# PC 20:0_18:1

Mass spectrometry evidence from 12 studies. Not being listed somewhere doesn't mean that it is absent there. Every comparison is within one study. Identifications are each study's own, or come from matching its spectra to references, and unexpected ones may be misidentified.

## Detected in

  blood plasma (Homo sapiens)	3 studies
  ear skin (Mus musculus)	2 studies
  liver (Mus musculus)	2 studies
  HEK293 cells (Homo sapiens)	1 study
  HCT116 spheroids (Homo sapiens)	1 study
  HT-29 spheroids (Homo sapiens)	1 study
  bone marrow-derived macrophages (Mus musculus)	1 study
  blood plasma (Mus musculus)	1 study
  liver tumor (Mus musculus)	1 study
  spleen (Myotis lucifugus)	1 study
  spleen (Myotis lucifugus with Pseudogymnoascus destructans)	1 study
  white adipose tissue (Myotis lucifugus)	1 study

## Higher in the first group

  TLR2 ligand (48 h) vs untreated, in bone marrow-derived macrophages from male C57BL/6J mice: 2.4-fold (n=4)
  TLR3 ligand (48 h) vs untreated, in bone marrow-derived macrophages from male C57BL/6J mice: 3.1-fold (n=4)
  TLR4 ligand (48 h) vs untreated, in bone marrow-derived macrophages from male C57BL/6J mice: 3.2-fold (n=4)
  TLR7 ligand (48 h) vs untreated, in bone marrow-derived macrophages from male C57BL/6J mice: 3.5-fold (n=4)
  TLR9 ligand (48 h) vs untreated, in bone marrow-derived macrophages from male C57BL/6J mice: 3.9-fold (n=4)
  TLR3 ligand (24 h) vs untreated, in bone marrow-derived macrophages differentiated in culture from C57BL/6J mice: 1.8-fold (n=4)
  TLR4 ligand (24 h) vs untreated, in bone marrow-derived macrophages differentiated in culture from C57BL/6J mice: 1.7-fold (n=4)
  TLR2 ligand (48 h) vs untreated, in bone marrow-derived macrophages differentiated in culture from C57BL/6J mice: 1.8-fold (n=4)
  TLR3 ligand (48 h) vs untreated, in bone marrow-derived macrophages differentiated in culture from C57BL/6J mice: 1.8-fold (n=4); this study has 3 more such comparisons
  TLR2 ligand (48 h) vs untreated, wild type, in bone marrow-derived macrophages from C57BL/6J mice: 2.2-fold (n=4)
  TLR3 ligand (48 h) vs untreated, wild type, in bone marrow-derived macrophages from C57BL/6J mice: 2.4-fold (n=3)
  TLR4 ligand (48 h) vs untreated, wild type, in bone marrow-derived macrophages from C57BL/6J mice: 2.8-fold (n=4)
  TLR2 ligand (48 h) vs untreated, TRIF knockout, in bone marrow-derived macrophages from C57BL/6J mice: 1.9-fold (n=4); this study has 2 more such comparisons
  TLR2 ligand (48 h) vs untreated, in bone marrow-derived macrophages from C57BL/6J mice: 2.2-fold (n=4)
  TLR3 ligand (48 h) vs untreated, in bone marrow-derived macrophages from C57BL/6J mice: 2.3-fold (n=4)
  TLR4 ligand (48 h) vs untreated, in bone marrow-derived macrophages from C57BL/6J mice: 3.4-fold (n=4)
  TLR7 ligand (48 h) vs untreated, in bone marrow-derived macrophages from C57BL/6J mice: 3-fold (n=4); this study has 2 more such comparisons
  TLR3 ligand vs untreated, in bone marrow-derived macrophages from C57BL/6J mice, wild-type: 2.2-fold (n=4)
  TLR4 ligand vs untreated, in bone marrow-derived macrophages from C57BL/6J mice, wild-type: 2.8-fold (n=4)
  TLR4 ligand plus interferon-gamma vs untreated, in bone marrow-derived macrophages from C57BL/6J mice, wild-type: 2.6-fold (n=4)
  interferon-gamma vs untreated, in IFNAR knockout cells, in bone marrow-derived macrophages from C57BL/6J mice, IFNAR knockout: 1.5-fold (n=4); this study has 2 more such comparisons

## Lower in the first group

  chronic 10% CCl4 vs olive oil control, in liver of adult male mice: 2-fold (n=6)